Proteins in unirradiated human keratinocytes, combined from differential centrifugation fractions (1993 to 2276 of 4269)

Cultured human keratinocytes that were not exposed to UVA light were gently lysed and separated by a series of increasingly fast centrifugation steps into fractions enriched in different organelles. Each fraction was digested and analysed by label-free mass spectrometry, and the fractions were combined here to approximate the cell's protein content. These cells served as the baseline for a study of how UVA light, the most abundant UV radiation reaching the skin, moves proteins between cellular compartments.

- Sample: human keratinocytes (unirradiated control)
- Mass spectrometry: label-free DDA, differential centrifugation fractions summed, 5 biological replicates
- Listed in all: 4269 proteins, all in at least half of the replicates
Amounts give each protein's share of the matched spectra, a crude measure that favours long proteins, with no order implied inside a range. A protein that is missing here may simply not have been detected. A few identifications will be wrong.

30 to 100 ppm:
- ATP-binding cassette sub-family F member 3 (ABCF3)
- Golgi resident protein GCP60 (ACBD3)
- Acyl-coenzyme A thioesterase 11 (ACOT11)
- Medium-chain acyl-CoA ligase ACSF2, mitochondrial (ACSF2)
- Disintegrin and metalloproteinase domain-containing protein 15 (ADAM15)
- Adhesion G-protein coupled receptor F1 (ADGRF1)
- 1-acyl-sn-glycerol-3-phosphate acyltransferase epsilon (AGPAT5)
- Agrin (AGRN)
- A-kinase anchor protein 1, mitochondrial (AKAP1)
- Aldo-keto reductase family 1 member C3 (AKR1C3)
- Aflatoxin B1 aldehyde reductase member 2 (AKR7A2/AKR7L)
- Anoctamin-6 (ANO6)
- RNA helicase aquarius (AQR)
- Rho guanine nucleotide exchange factor 16 (ARHGEF16)
- Armadillo repeat-containing protein 10 (ARMC10)
- ATP synthase F(0) complex subunit g, mitochondrial (ATP5MG)
- ATP synthase F(0) complex subunit k, mitochondrial (ATP5MK)
- V-type proton ATPase 116 kDa subunit a 1 (ATP6V0A1)
- V-type proton ATPase subunit F (ATP6V1F)
- Phospholipid-transporting ATPase IC (ATP8B1)
- BPTF-associated chromatin complex component 1 (BACC1)
- Breast cancer anti-estrogen resistance protein 1 (BCAR1)
- BRCA2 and CDKN1A-interacting protein (BCCIP)
- Breakpoint cluster region protein (BCR/ABR)
- Protein bicaudal D homolog 2 (BICD2)
- Ribosome biogenesis protein BOP1 (BOP1)
- BRO1 domain-containing protein BROX (BROX)
- Transcription factor BTF3 homolog 4 (BTF3L4)
- Ester hydrolase C11orf54 (C11orf54)
- F-actin-uncapping protein LRRC16A (CARMIL1)
- Chromobox protein homolog 5 (CBX5)
- Coiled-coil domain-containing protein 22 (CCDC22)
- Coiled-coil domain-containing protein 50 (CCDC50)
- Coiled-coil domain-containing protein 86 (CCDC86)
- CD109 antigen (CD109)
- CD2 antigen cytoplasmic tail-binding protein 2 (CD2BP2)
- Cdc42 effector protein 1 (CDC42EP1)
- CDC42 small effector protein 1 (CDC42SE1)
- CDC42 small effector protein 2 (CDC42SE2)
- Parafibromin (CDC73)
- CUB domain-containing protein 1 (CDCP1)
- Cyclin-dependent kinase 6 (CDK6)
- Cell adhesion molecule CEACAM7 (CEACAM7)
- Cingulin (CGN)
- Chitinase domain-containing protein 1 (CHID1)
- Cytosolic iron-sulfur assembly component 2B (CIAO2B)
- Cytochrome c oxidase assembly factor 3 homolog, mitochondrial (COA3)
- Conserved oligomeric Golgi complex subunit 4 (COG4)
- Ubiquinone biosynthesis protein COQ9, mitochondrial (COQ9)
- Cytochrome c oxidase assembly protein COX20, mitochondrial (COX20)
- Cytochrome c oxidase subunit 7A2-like, mitochondrial (COX7A2L)
- Cleavage and polyadenylation specificity factor subunit 1 (CPSF1)
- Cleavage and polyadenylation specificity factor subunit 2 (CPSF2)
- Crooked neck-like protein 1 (CRNKL1)
- Casein kinase I isoform delta (CSNK1D)
- Cullin-4B (CUL4B)
- Protein CutA (CUTA)
- Cytochrome b-245 light chain (CYBA)
- Disabled homolog 2-interacting protein (DAB2IP/SYNGAP1)
- Small ribosomal subunit protein mS29 (DAP3)
- Probable ATP-dependent RNA helicase DDX56 (DDX56)
- DNA fragmentation factor subunit alpha (DFFA)
- Delta(24)-sterol reductase (DHCR24)
- Putative dehydrogenase/reductase SDR family member 4-like 1 (DHRS4L1/DHRS4L2/DHRS4)
- Dehydrogenase/reductase SDR family member 7 (DHRS7)
- Dehydrogenase/reductase SDR family member 7B (DHRS7B)
- Dehydrogenase/reductase SDR family member 9 (DHRS9)
- Death-inducer obliterator 1 (DIDO1)
- DnaJ homolog subfamily A member 3, mitochondrial (DNAJA3)
- DNA (cytosine-5)-methyltransferase 1 (DNMT1)
- Aspartyl aminopeptidase (DNPEP)
- Deoxynucleotidyltransferase terminal-interacting protein 2 (DNTTIP2)
- Dynein light chain Tctex-type 1 (DYNLT1)
- Elongin-B (ELOB)
- Elongator complex protein 1 (ELP1)
- ER membrane protein complex subunit 8 (EMC8)
- Ephrin type-B receptor 3 (EPHB3)
- Epidermal growth factor receptor substrate 15-like 1 (EPS15L1)
- Exosome complex component RRP4 (EXOSC2)
- Exosome complex component RRP41 (EXOSC4)
- Exosome complex component RRP43 (EXOSC8)
- Oxaloacetate tautomerase FAHD1, mitochondrial (FAHD1)
- Mitochondrial fission 1 protein (FIS1)
- Forkhead box protein K1 (FOXK1/FOXK2)
- Ferritin heavy chain (FTH1)
- Polypeptide N-acetylgalactosaminyltransferase 12 (GALNT12)
- Lysosomal acid glucosylceramidase (GBA1)
- Golgin subfamily A member 3 (GOLGA3)
- Golgi phosphoprotein 3 (GOLPH3)
- Golgi SNAP receptor complex member 1 (GOSR1)
- Glutathione peroxidase 1 (GPX1)
- Glyoxylate reductase/hydroxypyruvate reductase (GRHPR)
- GRIP1-associated protein 1 (GRIPAP1)
- Glutamate-rich WD repeat-containing protein 1 (GRWD1)
- General transcription factor 3C polypeptide 4 (GTF3C4)
- Guanylate kinase (GUK1)
- Histone H3.2 (H3C15)
- Very-long-chain (3R)-3-hydroxyacyl-CoA dehydratase 2 (HACD2)
- Beta-hexosaminidase subunit beta (HEXB)
- Porphobilinogen deaminase (HMBS)
- (3R)-3-hydroxyacyl-CoA dehydrogenase (HSD17B8)
- Hsp70-binding protein 1 (HSPBP1)
- Insulin-degrading enzyme (IDE)
- Interleukin-1 receptor antagonist protein (IL1RN)
- Integrin-linked kinase-associated serine/threonine phosphatase 2C (ILKAP)
- Inositol monophosphatase 1 (IMPA1)
- Integrator complex subunit 3 (INTS3)
- Inositol 1,4,5-trisphosphate-gated calcium channel ITPR3 (ITPR3)
- BTB/POZ domain-containing protein KCTD16 (KCTD16/KCTD12)
- Kelch-like ECH-associated protein 1 (KEAP1)
- Kinase D-interacting substrate of 220 kDa (KIDINS220)
- Keratin, type II cytoskeletal 74 (KRT74)
- Laminin subunit gamma-1 (LAMC1)
- Ragulator complex protein LAMTOR3 (LAMTOR3)
- La-related protein 4 (LARP4)
- Leucyl-cystinyl aminopeptidase (LNPEP)
- Lipopolysaccharide-responsive and beige-like anchor protein (LRBA)
- E3 ubiquitin-protein ligase LRSAM1 (LRSAM1)
- Protein LSM12 (LSM12)
- Protein LSM14 homolog A (LSM14A)
- U6 snRNA-associated Sm-like protein LSm2 (LSM2)
- U6 snRNA-associated Sm-like protein LSm3 (LSM3)
- Luc7-like protein 3 (LUC7L3)
- Mitotic spindle assembly checkpoint protein MAD1 (MAD1L1)
- Dolichyl-diphosphooligosaccharide--protein glycosyltransferase subunit MAGT1 (MAGT1)
- Microtubule-associated protein 1S (MAP1S)
- Ensconsin (MAP7)
- Mitochondrial intermediate peptidase (MIPEP)
- Myelin protein zero-like protein 1 (MPZL1)
- Methylthioribose-1-phosphate isomerase (MRI1)
- Large ribosomal subunit protein uL1m (MRPL1)
- Large ribosomal subunit protein uL10m (MRPL10)
- Large ribosomal subunit protein uL11m (MRPL11)
- Large ribosomal subunit protein uL16m (MRPL16)
- Large ribosomal subunit protein uL2m (MRPL2)
- Large ribosomal subunit protein uL23m (MRPL23)
- Large ribosomal subunit protein mL40 (MRPL40)
- Large ribosomal subunit protein mL46 (MRPL46)
- Large ribosomal subunit protein uL29m (MRPL47)
- Large ribosomal subunit protein mL53 (MRPL53)
- Small ribosomal subunit protein uS11m (MRPS11)
- Large ribosomal subunit protein mL65 (MRPS30)
- Small ribosomal subunit protein mS34 (MRPS34)
- Small ribosomal subunit protein bS6m (MRPS6)
- Metastasis-associated protein MTA2 (MTA2)
- Monofunctional C1-tetrahydrofolate synthase, mitochondrial (MTHFD1L)
- Metaxin-1 (MTX1)
- Metaxin-2 (MTX2)
- N-alpha-acetyltransferase 50 (NAA50)
- NEDD8-activating enzyme E1 regulatory subunit (NAE1)
- Nicotinate phosphoribosyltransferase (NAPRT)
- NAD(P)H-hydrate epimerase (NAXE)
- Condensin complex subunit 2 (NCAPH)
- Protein NDRG2 (NDRG2)
- NADH dehydrogenase [ubiquinone] 1 beta subcomplex subunit 7 (NDUFB7)
- Protein NipSnap homolog 2 (NIPSNAP2)
- Neurolysin, mitochondrial (NLN)
- 60S ribosomal export protein NMD3 (NMD3)
- Nucleoside diphosphate kinase A (NME1)
- Nitric oxide synthase-interacting protein (NOSIP)
- Nuclear protein localization protein 4 homolog (NPLOC4)
- Nucleoplasmin-3 (NPM3)
- Cytosolic 5'-nucleotidase 3A (NT5C3A)
- Nucleobindin-2 (NUCB2)
- Nuclear pore complex protein Nup153 (NUP153)
- Nucleoporin NUP188 (NUP188)
- Nuclear pore glycoprotein p62 (NUP62)
- 2'-5'-oligoadenylate synthase-like protein (OASL)
- OCIA domain-containing protein 1 (OCIAD1)
- UDP-N-acetylglucosamine--peptide N-acetylglucosaminyltransferase 110 kDa subunit (OGT)
- Oxysterol-binding protein-related protein 3 (OSBPL3)
- Serine/threonine-protein kinase PAK 6 (PAK6)
- Protein PALS1 (PALS1)
- Sister chromatid cohesion protein PDS5 homolog B (PDS5B)
- Prefoldin subunit 4 (PFDN4)
- PHD finger-like domain-containing protein 5A (PHF5A)
- PHD finger protein 6 (PHF6)
- GPI-anchor transamidase component PIGS (PIGS)
- Pleiotropic regulator 1 (PLRG1)
- Plastin-1 (PLS1)
- Phospholipid scramblase 3 (PLSCR3)
- Polymerase delta-interacting protein 2 (POLDIP2)
- DNA polymerase epsilon subunit 3 (POLE3)
- DNA-directed RNA polymerases I and III subunit RPAC1 (POLR1C)
- Peptidyl-prolyl cis-trans isomerase-like 1 (PPIL1)
- Peptidyl-prolyl cis-trans isomerase-like 3 (PPIL3)
- Peptidyl-prolyl cis-trans isomerase-like 4 (PPIL4)
- Serine/threonine-protein phosphatase PP1-gamma catalytic subunit (PPP1CC)
- Serine/threonine-protein phosphatase 2A 65 kDa regulatory subunit A beta isoform (PPP2R1B)
- Serine/threonine-protein phosphatase 2A 56 kDa regulatory subunit beta isoform (PPP2R5B/PPP2R5E)
- Guanine nucleotide-exchange factor SEC12 (PREB)
- 5'-AMP-activated protein kinase catalytic subunit alpha-2 (PRKAA2/PRKAA1)
- Major prion protein (PRNP)
- Endothelial protein C receptor (PROCR)
- U4/U6 small nuclear ribonucleoprotein Prp31 (PRPF31)
- Ribose-phosphate pyrophosphokinase 1 (PRPS1)
- Prostasin (PRSS8)
- PSME3-interacting protein (PSME3IP1)
- Proline-serine-threonine phosphatase-interacting protein 2 (PSTPIP2)
- Tyrosine-protein phosphatase non-receptor type 13 (PTPN13)
- Uncharacterized protein FLJ45252 (Q6ZSR9)
- KH domain-containing RNA-binding protein QKI (QKI)
- Rab3 GTPase-activating protein catalytic subunit (RAB3GAP1)
- Ras-related protein Rab-5A (RAB5A)
- Rap1 GTPase-GDP dissociation stimulator 1 (RAP1GDS1)
- Pre-mRNA-splicing factor RBM22 (RBM22)
- Retinol dehydrogenase 10 (RDH10)
- Transcription factor p65 (RELA)
- Replication factor C subunit 2 (RFC2)
- E3 ubiquitin-protein ligase RNF114 (RNF114)
- Rho-associated protein kinase 1 (ROCK1)
- Rho-associated protein kinase 2 (ROCK2)
- Large ribosomal subunit protein eL39 (RPL39/RPL39P5)
- Ribosomal protein S6 kinase alpha-4 (RPS6KA4)
- Ras-related protein R-Ras (RRAS)
- Replication termination factor 2 (RTF2)
- Small COPII coat GTPase SAR1A (SAR1A)
- Secretory carrier-associated membrane protein 1 (SCAMP1)
- Lysosome membrane protein 2 (SCARB2)
- Stromal cell-derived factor 2 (SDF2)
- Stromal cell-derived factor 2-like protein 1 (SDF2L1)
- SEC23-interacting protein (SEC23IP)
- Protein transport protein Sec24B (SEC24B)
- Splicing factor 3B subunit 6 (SF3B6)
- SHC-transforming protein 1 (SHC1/SHC4)
- Solute carrier family 12 member 5 (SLC12A5/SLC12A6)
- Sodium-coupled neutral amino acid symporter 2 (SLC38A2)
- High affinity cationic amino acid transporter 1 (SLC7A1/SLC7A2)
- Small acidic protein (SMAP)
- Synaptosomal-associated protein 29 (SNAP29)
- Protein SON (SON)
- Signal peptide peptidase-like 2A (SPPL2A)
- Spectrin beta chain, non-erythrocytic 2 (SPTBN2)
- Serine palmitoyltransferase 2 (SPTLC2)
- Signal recognition particle subunit SRP54 (SRP54)
- SRSF protein kinase 1 (SRPK1/SRPK3)
- Serine/arginine repetitive matrix protein 1 (SRRM1)
- Translocon-associated protein subunit alpha (SSR1)
- StAR-related lipid transfer protein 13 (STARD13)
- Stathmin (STMN1)
- Syntaxin-12 (STX12)
- SUN domain-containing protein 1 (SUN1)
- Switch-associated protein 70 (SWAP70)
- Nesprin-1 (SYNE1)
- Nesprin-2 (SYNE2)
- Transducin beta-like protein 3 (TBL3)
- Alpha-globin transcription factor CP2 (TFCP2)
- Thrombospondin-1 (THBS1/THBS2/THBS3)
- Fructose-2,6-bisphosphatase TIGAR (TIGAR)
- Mitochondrial import inner membrane translocase subunit Tim21 (TIMM21)
- Mitochondrial import inner membrane translocase subunit Tim8 A (TIMM8A)
- Calcium load-activated calcium channel (TMCO1)
- Putative divalent cation/proton antiporter TMEM165 (TMEM165)
- Transmembrane protein 87A (TMEM87A)
- Thiol S-methyltransferase TMT1A (TMT1A)
- Toll-interacting protein (TOLLIP)
- Trophoblast glycoprotein (TPBG)
- Multifunctional methyltransferase subunit TRM112-like protein (TRMT112)
- tRNA (adenine(58)-N(1))-methyltransferase non-catalytic subunit TRM6 (TRMT6)
- tRNA (adenine(58)-N(1))-methyltransferase catalytic subunit TRMT61A (TRMT61A)
- Thiosulfate sulfurtransferase (TST)
- Titin (TTN)
- Gamma-tubulin complex component 3 (TUBGCP3)
- Ubiquitin-associated protein 2 (UBAP2)
- UBX domain-containing protein 1 (UBXN1)
- Ubiquitin recognition factor in ER-associated degradation protein 1 (UFD1)
- Protein unc-93 homolog B1 (UNC93B1)
- U3 small nucleolar RNA-associated protein 4 homolog (UTP4)
- Protein VAC14 homolog (VAC14)
- Vacuolar protein sorting-associated protein 11 homolog (VPS11)
- WASH complex subunit 2A (WASHC2A)
- WD repeat-containing protein 11 (WDR11)
- Ribosome biogenesis protein WDR12 (WDR12)
- WD repeat-containing protein 82 (WDR82)
- Pre-mRNA-splicing factor SYF1 (XAB2)
- Tyrosine-protein kinase Yes (YES1)
- YLP motif-containing protein 1 (YLPM1)
- Palmitoyltransferase ZDHHC13 (ZDHHC13)
- E3 ubiquitin-protein ligase ZFP91 (ZFP91)
- CAAX prenyl protease 1 homolog (ZMPSTE24)
- BUB3-interacting and GLEBS motif-containing protein ZNF207 (ZNF207)
- DBIRD complex subunit ZNF326 (ZNF326)
- NFX1-type zinc finger-containing protein 1 (ZNFX1)
- Zinc finger protein ZPR1 (ZPR1)